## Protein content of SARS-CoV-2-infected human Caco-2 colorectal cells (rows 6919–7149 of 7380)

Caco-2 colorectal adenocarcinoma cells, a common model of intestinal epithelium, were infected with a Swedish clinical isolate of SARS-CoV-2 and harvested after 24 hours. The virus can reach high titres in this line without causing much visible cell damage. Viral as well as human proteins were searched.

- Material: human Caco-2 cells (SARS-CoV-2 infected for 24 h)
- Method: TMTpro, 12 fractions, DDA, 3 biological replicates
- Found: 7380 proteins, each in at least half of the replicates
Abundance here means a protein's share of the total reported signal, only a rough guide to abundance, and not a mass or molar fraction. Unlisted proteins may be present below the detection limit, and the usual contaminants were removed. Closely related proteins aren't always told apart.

| rank | gene | accession | protein name | amount (ppm) |
| --- | --- | --- | --- | --- |
| 6919 | E2F3 | O00716 | Transcription factor E2F3 | 1.1 |
| 6920 | SMARCD3 | Q6STE5 | SWI/SNF-related matrix-associated actin-dependent regulator of chromatin subfamily D member 3 | 1.1 |
| 6921 | IRF6 | O14896 | Interferon regulatory factor 6 | 1 |
| 6922 | GLTPD2 | A6NH11 | Glycolipid transfer protein domain-containing protein 2 | 1 |
| 6923 | ALKBH3 | Q96Q83 | Alpha-ketoglutarate-dependent dioxygenase alkB homolog 3 | 1 |
| 6924 | FGFR3 | P22607 | Fibroblast growth factor receptor 3 | 1 |
| 6925 | PTOV1 | Q86YD1 | Prostate tumor-overexpressed gene 1 protein | 1 |
| 6926 | SNAPC3 | Q92966 | snRNA-activating protein complex subunit 3 | 1 |
| 6927 | LEPROT | O15243 | Leptin receptor gene-related protein | 1 |
| 6928 | CNOT8 | Q9UFF9 | CCR4-NOT transcription complex subunit 8 | 1 |
| 6929 | NEBL | O76041 | Nebulette | 1 |
| 6930 | FBXO17 | Q96EF6 | F-box only protein 17 | 1 |
| 6931 | PPP2R5B | Q15173 | Serine/threonine-protein phosphatase 2A 56 kDa regulatory subunit beta isoform | 1 |
| 6932 | SHROOM1 | Q2M3G4 | Protein Shroom1 | 1 |
| 6933 | NTN4 | Q9HB63 | Netrin-4 | 1 |
| 6934 | SLC29A3 | Q9BZD2 | Equilibrative nucleoside transporter 3 | 1 |
| 6935 | TSC22D1 | Q15714 | TSC22 domain family protein 1 | 1 |
| 6936 | VPS13B | Q7Z7G8 | Intermembrane lipid transfer protein VPS13B | 1 |
| 6937 | PCGF2 | P35227 | Polycomb group RING finger protein 2 | 1 |
| 6938 | CLDN6 | P56747 | Claudin-6 | 1 |
| 6939 | CBLB | Q13191 | E3 ubiquitin-protein ligase CBL-B | 1 |
| 6940 | HAL | P42357 | Histidine ammonia-lyase | 1 |
| 6941 | CHI3L1 | P36222 | Chitinase-3-like protein 1 | 1 |
| 6942 | WASH6P | Q9NQA3 | WAS protein family homolog 6 | 1 |
| 6943 | NARF | Q9UHQ1 | Nuclear prelamin A recognition factor | 1 |
| 6944 | GEN1 | Q17RS7 | Flap endonuclease GEN homolog 1 | 1 |
| 6945 | TRMT11 | Q7Z4G4 | tRNA (guanine(10)-N(2))-methyltransferase TRMT11 | 1 |
| 6946 | RAP1GAP2 | Q684P5 | Rap1 GTPase-activating protein 2 | 0.99 |
| 6947 | ZSWIM8 | A7E2V4 | Zinc finger SWIM domain-containing protein 8 | 0.99 |
| 6948 | GON4L | Q3T8J9 | GON-4-like protein | 0.99 |
| 6949 | PPFIA3 | O75145 | Liprin-alpha-3 | 0.99 |
| 6950 | FUT11 | Q495W5 | GDP-fucose protein O-fucosyltransferase 4 | 0.98 |
| 6951 | MAP4K2 | Q12851 | Mitogen-activated protein kinase kinase kinase kinase 2 | 0.98 |
| 6952 | CPQ | Q9Y646 | Carboxypeptidase Q | 0.98 |
| 6953 | FMNL3 | Q8IVF7 | Formin-like protein 3 | 0.98 |
| 6954 | AP4B1 | Q9Y6B7 | AP-4 complex subunit beta-1 | 0.98 |
| 6955 | TTMP | Q5BVD1 | TPA-induced transmembrane protein | 0.97 |
| 6956 | DNM1 | Q05193 | Dynamin-1 | 0.97 |
| 6957 | SNAPC4 | Q5SXM2 | snRNA-activating protein complex subunit 4 | 0.96 |
| 6958 | SIX5 | Q8N196 | Homeobox protein SIX5 | 0.96 |
| 6959 | ITM2C | Q9NQX7 | Integral membrane protein 2C | 0.96 |
| 6960 | TRIM39 | Q9HCM9 | E3 ubiquitin-protein ligase TRIM39 | 0.96 |
| 6961 | KCTD21 | Q4G0X4 | BTB/POZ domain-containing protein KCTD21 | 0.96 |
| 6962 | CDH2 | P19022 | Cadherin-2 | 0.96 |
| 6963 | GSDMB | Q8TAX9 | Gasdermin-B | 0.96 |
| 6964 | YOD1 | Q5VVQ6 | Ubiquitin thioesterase OTU1 | 0.95 |
| 6965 | PPP1R12B | O60237 | Protein phosphatase 1 regulatory subunit 12B | 0.95 |
| 6966 | DUS1L | Q6P1R4 | tRNA-dihydrouridine(16/17) synthase [NAD(P)(+)]-like | 0.94 |
| 6967 | DDX60 | Q8IY21 | Probable ATP-dependent RNA helicase DDX60 | 0.94 |
| 6968 | TNRC6A | Q8NDV7 | Trinucleotide repeat-containing gene 6A protein | 0.94 |
| 6969 | TNRC18 | O15417 | Trinucleotide repeat-containing gene 18 protein | 0.94 |
| 6970 | TRIM59 | Q8IWR1 | Tripartite motif-containing protein 59 | 0.94 |
| 6971 | PTPRA | P18433 | Receptor-type tyrosine-protein phosphatase alpha | 0.93 |
| 6972 | GABRP | O00591 | Gamma-aminobutyric acid receptor subunit pi | 0.93 |
| 6973 | AKAP11 | Q9UKA4 | A-kinase anchor protein 11 | 0.93 |
| 6974 | POTEI | P0CG38 | POTE ankyrin domain family member I | 0.93 |
| 6975 | CENPN | Q96H22 | Centromere protein N | 0.93 |
| 6976 | JADE3 | Q92613 | Protein Jade-3 | 0.93 |
| 6977 | HASPIN | Q8TF76 | Serine/threonine-protein kinase haspin | 0.92 |
| 6978 | CDKN1B | P46527 | Cyclin-dependent kinase inhibitor 1B | 0.92 |
| 6979 | SLC36A1 | Q7Z2H8 | Proton-coupled amino acid transporter 1 | 0.92 |
| 6980 | PGPEP1 | Q9NXJ5 | Pyroglutamyl-peptidase 1 | 0.92 |
| 6981 | C2CD2 | Q9Y426 | C2 domain-containing protein 2 | 0.91 |
| 6982 | COP1 | Q8NHY2 | E3 ubiquitin-protein ligase COP1 | 0.91 |
| 6983 | TICRR | Q7Z2Z1 | Treslin | 0.91 |
| 6984 | DHX40 | Q8IX18 | Probable ATP-dependent RNA helicase DHX40 | 0.9 |
| 6985 | MYPOP | Q86VE0 | Myb-related transcription factor, partner of profilin | 0.9 |
| 6986 | PLEKHA8 | Q96JA3 | Pleckstrin homology domain-containing family A member 8 | 0.89 |
| 6987 | CPNE4 | Q96A23 | Copine-4 | 0.89 |
| 6988 | ZNF516 | Q92618 | Zinc finger protein 516 | 0.89 |
| 6989 | TMEM94 | Q12767 | Transmembrane protein 94 | 0.89 |
| 6990 | NSUN6 | Q8TEA1 | tRNA (cytosine(72)-C(5))-methyltransferase NSUN6 | 0.89 |
| 6991 | FGF2 | P09038 | Fibroblast growth factor 2 | 0.89 |
| 6992 | MUC1 | P15941 | Mucin-1 | 0.88 |
| 6993 | DESI2 | Q9BSY9 | Deubiquitinase DESI2 | 0.88 |
| 6994 | TAPT1 | Q6NXT6 | Transmembrane anterior posterior transformation protein 1 homolog | 0.88 |
| 6995 | ZNF276 | Q8N554 | Zinc finger protein 276 | 0.88 |
| 6996 | CAND2 | O75155 | Cullin-associated NEDD8-dissociated protein 2 | 0.88 |
| 6997 | DENND6A | Q8IWF6 | Protein DENND6A | 0.88 |
| 6998 | SYNM | O15061 | Synemin | 0.87 |
| 6999 | TTF1 | Q15361 | Transcription termination factor 1 | 0.87 |
| 7000 | ZNF646 | O15015 | Zinc finger protein 646 | 0.87 |
| 7001 | TCEAL1 | Q15170 | Transcription elongation factor A protein-like 1 | 0.87 |
| 7002 | ECM1 | Q16610 | Extracellular matrix protein 1 | 0.87 |
| 7003 | EIF4EBP1 | Q13541 | Eukaryotic translation initiation factor 4E-binding protein 1 | 0.87 |
| 7004 | DDX60L | Q5H9U9 | Probable ATP-dependent RNA helicase DDX60-like | 0.87 |
| 7005 | NETO2 | Q8NC67 | Neuropilin and tolloid-like protein 2 | 0.87 |
| 7006 | MX2 | P20592 | Interferon-induced GTP-binding protein Mx2 | 0.86 |
| 7007 | STING1 | Q86WV6 | Stimulator of interferon genes protein | 0.86 |
| 7008 | SLC23A2 | Q9UGH3 | Solute carrier family 23 member 2 | 0.86 |
| 7009 | ZER1 | Q7Z7L7 | Protein zer-1 homolog | 0.86 |
| 7010 | AFF1 | P51825 | AF4/FMR2 family member 1 | 0.86 |
| 7011 | SYNE4 | Q8N205 | Nesprin-4 | 0.86 |
| 7012 | TRIM11 | Q96F44 | E3 ubiquitin-protein ligase TRIM11 | 0.86 |
| 7013 | ST7 | Q9NRC1 | Suppressor of tumorigenicity 7 protein | 0.86 |
| 7014 | PWWP2B | Q6NUJ5 | PWWP domain-containing protein 2B | 0.86 |
| 7015 | NAB1 | Q13506 | NGFI-A-binding protein 1 | 0.85 |
| 7016 | ERO1B | Q86YB8 | ERO1-like protein beta | 0.85 |
| 7017 | TFDP2 | Q14188 | Transcription factor Dp-2 | 0.85 |
| 7018 | DOK4 | Q8TEW6 | Docking protein 4 | 0.85 |
| 7019 | TECPR2 | O15040 | Tectonin beta-propeller repeat-containing protein 2 | 0.85 |
| 7020 | MTRF1L | Q9UGC7 | Peptide chain release factor 1-like, mitochondrial | 0.84 |
| 7021 | WDR53 | Q7Z5U6 | WD repeat-containing protein 53 | 0.84 |
| 7022 | PPTC7 | Q8NI37 | Protein phosphatase PTC7 homolog | 0.84 |
| 7023 | NEDD9 | Q14511 | Enhancer of filamentation 1 | 0.84 |
| 7024 | INO80D | Q53TQ3 | INO80 complex subunit D | 0.84 |
| 7025 | LMF1 | Q96S06 | Lipase maturation factor 1 | 0.84 |
| 7026 | SLC25A16 | P16260 | Solute carrier family 25 member 16 | 0.84 |
| 7027 | SNX11 | Q9Y5W9 | Sorting nexin-11 | 0.83 |
| 7028 | RSAD1 | Q9HA92 | Radical S-adenosyl methionine domain-containing protein 1, mitochondrial | 0.83 |
| 7029 | BICDL2 | A1A5D9 | BICD family-like cargo adapter 2 | 0.83 |
| 7030 | TNIP2 | Q8NFZ5 | TNFAIP3-interacting protein 2 | 0.83 |
| 7031 | LYRM2 | Q9NU23 | LYR motif-containing protein 2 | 0.83 |
| 7032 | IPMK | Q8NFU5 | Inositol polyphosphate multikinase | 0.82 |
| 7033 | MINDY1 | Q8N5J2 | Ubiquitin carboxyl-terminal hydrolase MINDY-1 | 0.82 |
| 7034 | ABCA2 | Q9BZC7 | ATP-binding cassette sub-family A member 2 | 0.81 |
| 7035 | PLSCR3 | Q9NRY6 | Phospholipid scramblase 3 | 0.81 |
| 7036 | USP9Y | O00507 | Ubiquitin carboxyl-terminal hydrolase 9Y | 0.81 |
| 7037 | NAPB | Q9H115 | Beta-soluble NSF attachment protein | 0.81 |
| 7038 | FERRY3 | Q9NQ89 | Ferry endosomal RAB5 effector complex subunit 3 | 0.81 |
| 7039 | ZBTB24 | O43167 | Zinc finger and BTB domain-containing protein 24 | 0.81 |
| 7040 | KBTBD11 | O94819 | Kelch repeat and BTB domain-containing protein 11 | 0.8 |
| 7041 | MUS81 | Q96NY9 | Structure-specific endonuclease subunit MUS81 | 0.8 |
| 7042 | MRPS18C | Q9Y3D5 | Small ribosomal subunit protein bS18m | 0.8 |
| 7043 | UBL3 | O95164 | Ubiquitin-like protein 3 | 0.8 |
| 7044 | ELP4 | Q96EB1 | Elongator complex protein 4 | 0.8 |
| 7045 | FAS | P25445 | Tumor necrosis factor receptor superfamily member 6 | 0.8 |
| 7046 | CDCA7 | Q9BWT1 | Cell division cycle-associated protein 7 | 0.8 |
| 7047 | SLC31A1 | O15431 | High affinity copper uptake protein 1 | 0.79 |
| 7048 | ATP2A1 | O14983 | Sarcoplasmic/endoplasmic reticulum calcium ATPase 1 | 0.79 |
| 7049 | CDC42EP3 | Q9UKI2 | Cdc42 effector protein 3 | 0.79 |
| 7050 | RELB | Q01201 | Transcription factor RelB | 0.79 |
| 7051 | ALKBH4 | Q9NXW9 | Alpha-ketoglutarate-dependent dioxygenase alkB homolog 4 | 0.79 |
| 7052 | DGCR8 | Q8WYQ5 | Microprocessor complex subunit DGCR8 | 0.79 |
| 7053 | SLFN11 | Q7Z7L1 | Schlafen family member 11 | 0.79 |
| 7054 | NTAN1 | Q96AB6 | Protein N-terminal asparagine amidohydrolase | 0.78 |
| 7055 | ENTPD4 | Q9Y227 | Ectonucleoside triphosphate diphosphohydrolase 4 | 0.78 |
| 7056 | ZNF66 | Q6ZN08 | Zinc finger protein 66 | 0.77 |
| 7057 | CLN8 | Q9UBY8 | Protein CLN8 | 0.77 |
| 7058 | PRR3 | P79522 | Proline-rich protein 3 | 0.77 |
| 7059 | MAP3K11 | Q16584 | Mitogen-activated protein kinase kinase kinase 11 | 0.77 |
| 7060 | MEGF8 | Q7Z7M0 | Multiple epidermal growth factor-like domains protein 8 | 0.77 |
| 7061 | ZMAT5 | Q9UDW3 | Zinc finger matrin-type protein 5 | 0.77 |
| 7062 | HFE | Q30201 | Hereditary hemochromatosis protein | 0.76 |
| 7063 | TMCO6 | Q96DC7 | Transmembrane and coiled-coil domain-containing protein 6 | 0.76 |
| 7064 | FBXL8 | Q96CD0 | F-box/LRR-repeat protein 8 | 0.76 |
| 7065 | SPHK2 | Q9NRA0 | Sphingosine kinase 2 | 0.76 |
| 7066 | PRMT9 | Q6P2P2 | Protein arginine N-methyltransferase 9 | 0.76 |
| 7067 | CHST12 | Q9NRB3 | Carbohydrate sulfotransferase 12 | 0.75 |
| 7068 | TMEM129 | A0AVI4 | E3 ubiquitin-protein ligase TM129 | 0.75 |
| 7069 | SLC43A3 | Q8NBI5 | Equilibrative nucleobase transporter 1 | 0.75 |
| 7070 | TEPSIN | Q96N21 | AP-4 complex accessory subunit Tepsin | 0.75 |
| 7071 | SACS | Q9NZJ4 | Sacsin | 0.75 |
| 7072 | TNKS | O95271 | Poly [ADP-ribose] polymerase tankyrase-1 | 0.75 |
| 7073 | DNLZ | Q5SXM8 | DNL-type zinc finger protein | 0.74 |
| 7074 | DISC1 | Q9NRI5 | Disrupted in schizophrenia 1 protein | 0.74 |
| 7075 | IKZF2 | Q9UKS7 | Zinc finger protein Helios | 0.74 |
| 7076 | SRD5A3 | Q9H8P0 | Polyprenal reductase | 0.74 |
| 7077 | ALS2 | Q96Q42 | Alsin | 0.74 |
| 7078 | PMM1 | Q92871 | Phosphomannomutase 1 | 0.73 |
| 7079 | KLHDC7A | Q5VTJ3 | Kelch domain-containing protein 7A | 0.73 |
| 7080 | KCTD1 | Q719H9 | BTB/POZ domain-containing protein KCTD1 | 0.73 |
| 7081 | TMTC2 | Q8N394 | Protein O-mannosyl-transferase TMTC2 | 0.73 |
| 7082 | ING4 | Q9UNL4 | Inhibitor of growth protein 4 | 0.72 |
| 7083 | LRIG1 | Q96JA1 | Leucine-rich repeats and immunoglobulin-like domains protein 1 | 0.72 |
| 7084 | HAUS2 | Q9NVX0 | HAUS augmin-like complex subunit 2 | 0.72 |
| 7085 | ZNF816 | Q0VGE8 | Zinc finger protein 816 | 0.72 |
| 7086 | MYL6B | P14649 | Myosin light chain 6B | 0.72 |
| 7087 | RFTN1 | Q14699 | Raftlin | 0.72 |
| 7088 | ENTPD5 | O75356 | Nucleoside diphosphate phosphatase ENTPD5 | 0.72 |
| 7089 | STK16 | O75716 | Serine/threonine-protein kinase 16 | 0.71 |
| 7090 | GPC4 | O75487 | Glypican-4 | 0.71 |
| 7091 | ATXN7 | O15265 | Ataxin-7 | 0.71 |
| 7092 | UBXN2B | Q14CS0 | UBX domain-containing protein 2B | 0.71 |
| 7093 | E4F1 | Q66K89 | Transcription factor E4F1 | 0.71 |
| 7094 | SLC25A36 | Q96CQ1 | Solute carrier family 25 member 36 | 0.71 |
| 7095 | SH3RF1 | Q7Z6J0 | E3 ubiquitin-protein ligase SH3RF1 | 0.7 |
| 7096 | NEFM | P07197 | Neurofilament medium polypeptide | 0.7 |
| 7097 | KCTD12 | Q96CX2 | BTB/POZ domain-containing protein KCTD12 | 0.7 |
| 7098 | KRTCAP3 | Q53RY4 | Keratinocyte-associated protein 3 | 0.7 |
| 7099 | DCAF15 | Q66K64 | DDB1- and CUL4-associated factor 15 | 0.69 |
| 7100 | GNAO1 | P09471 | Guanine nucleotide-binding protein G(o) subunit alpha | 0.69 |
| 7101 | TMC5 | Q6UXY8 | Transmembrane channel-like protein 5 | 0.69 |
| 7102 | PIBF1 | Q8WXW3 | Progesterone-induced-blocking factor 1 | 0.69 |
| 7103 | MOB3A | Q96BX8 | MOB kinase activator 3A | 0.69 |
| 7104 | IMPACT | Q9P2X3 | Protein IMPACT | 0.69 |
| 7105 | CSPP1 | Q1MSJ5 | Centrosome and spindle pole-associated protein 1 | 0.69 |
| 7106 | ULK3 | Q6PHR2 | Serine/threonine-protein kinase ULK3 | 0.69 |
| 7107 | PDK2 | Q15119 | [Pyruvate dehydrogenase (acetyl-transferring)] kinase isozyme 2, mitochondrial | 0.69 |
| 7108 | NEURL4 | Q96JN8 | Neuralized-like protein 4 | 0.69 |
| 7109 | LIPE | Q05469 | Hormone-sensitive lipase | 0.68 |
| 7110 | SLC25A21 | Q9BQT8 | Mitochondrial 2-oxodicarboxylate carrier | 0.68 |
| 7111 | PLCD1 | P51178 | 1-phosphatidylinositol 4,5-bisphosphate phosphodiesterase delta-1 | 0.68 |
| 7112 | TMEM39B | Q9GZU3 | Transmembrane protein 39B | 0.68 |
| 7113 | NRG1 | Q02297 | Pro-neuregulin-1, membrane-bound isoform | 0.67 |
| 7114 | SDCCAG8 | Q86SQ7 | Serologically defined colon cancer antigen 8 | 0.67 |
| 7115 | TADA2A | O75478 | Transcriptional adapter 2-alpha | 0.67 |
| 7116 | VGLL4 | Q14135 | Transcription cofactor vestigial-like protein 4 | 0.67 |
| 7117 | MUTYH | Q9UIF7 | Adenine DNA glycosylase | 0.67 |
| 7118 | TMEM132A | Q24JP5 | Transmembrane protein 132A | 0.67 |
| 7119 | ZNRF2 | Q8NHG8 | E3 ubiquitin-protein ligase ZNRF2 | 0.67 |
| 7120 | STK25 | O00506 | Serine/threonine-protein kinase 25 | 0.66 |
| 7121 | CDK19 | Q9BWU1 | Cyclin-dependent kinase 19 | 0.66 |
| 7122 | ZMYM1 | Q5SVZ6 | Zinc finger MYM-type protein 1 | 0.66 |
| 7123 | RFX7 | Q2KHR2 | DNA-binding protein RFX7 | 0.65 |
| 7124 | CHSY1 | Q86X52 | Chondroitin sulfate synthase 1 | 0.65 |
| 7125 | SECISBP2L | Q93073 | Selenocysteine insertion sequence-binding protein 2-like | 0.65 |
| 7126 | KANSL1 | Q7Z3B3 | KAT8 regulatory NSL complex subunit 1 | 0.65 |
| 7127 | FBXL6 | Q8N531 | F-box/LRR-repeat protein 6 | 0.65 |
| 7128 | SMYD4 | Q8IYR2 | Protein-lysine N-methyltransferase SMYD4 | 0.65 |
| 7129 | MREG | Q8N565 | Melanoregulin | 0.65 |
| 7130 | CARD11 | Q9BXL7 | Caspase recruitment domain-containing protein 11 | 0.65 |
| 7131 | ELL2 | O00472 | RNA polymerase II elongation factor ELL2 | 0.65 |
| 7132 | HAUS5 | O94927 | HAUS augmin-like complex subunit 5 | 0.64 |
| 7133 | TGFBR2 | P37173 | TGF-beta receptor type-2 | 0.63 |
| 7134 | DONSON | Q9NYP3 | Protein downstream neighbor of Son | 0.63 |
| 7135 | ALDH3B1 | P43353 | Aldehyde dehydrogenase family 3 member B1 | 0.63 |
| 7136 | PDE3B | Q13370 | cGMP-inhibited 3',5'-cyclic phosphodiesterase 3B | 0.63 |
| 7137 | SLC25A33 | Q9BSK2 | Solute carrier family 25 member 33 | 0.63 |
| 7138 | C3orf33 | Q6P1S2 | Protein C3orf33 | 0.63 |
| 7139 | HES1 | Q14469 | Transcription factor HES-1 | 0.63 |
| 7140 | GNPTG | Q9UJJ9 | N-acetylglucosamine-1-phosphotransferase subunit gamma | 0.63 |
| 7141 | TNFAIP2 | Q03169 | Tumor necrosis factor alpha-induced protein 2 | 0.62 |
| 7142 | PTPRD | P23468 | Receptor-type tyrosine-protein phosphatase delta | 0.62 |
| 7143 | AKR7A3 | O95154 | Aldo-keto reductase family 7 member A3 | 0.62 |
| 7144 | PEAK1 | Q9H792 | Inactive tyrosine-protein kinase PEAK1 | 0.61 |
| 7145 | STON2 | Q8WXE9 | Stonin-2 | 0.6 |
| 7146 | HEXIM2 | Q96MH2 | Protein HEXIM2 | 0.6 |
| 7147 | EPG5 | Q9HCE0 | Ectopic P granules protein 5 homolog | 0.6 |
| 7148 | GFOD2 | Q3B7J2 | Glucose-fructose oxidoreductase domain-containing protein 2 | 0.6 |
| 7149 | DISP2 | A7MBM2 | Protein dispatched homolog 2 | 0.6 |